# rRNA-processing protein fcf1 (fcf1), Schizosaccharomyces pombe

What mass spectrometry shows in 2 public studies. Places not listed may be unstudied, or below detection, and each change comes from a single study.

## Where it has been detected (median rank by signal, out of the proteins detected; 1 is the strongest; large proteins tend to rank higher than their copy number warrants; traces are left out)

cultured cells; no. 2300 of 3600 (1 study)

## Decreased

phosphate-free medium for 4 h vs before starvation, in Schizosaccharomyces pombe whole-cell lysates: 1.5×
phosphate-free medium for 8 h vs before starvation, in Schizosaccharomyces pombe whole-cell lysates: 1.6×
phosphate-free medium for 12 h vs before starvation, in Schizosaccharomyces pombe whole-cell lysates: 1.8×
phosphate-free medium for 24 h vs before starvation, in Schizosaccharomyces pombe whole-cell lysates: 2×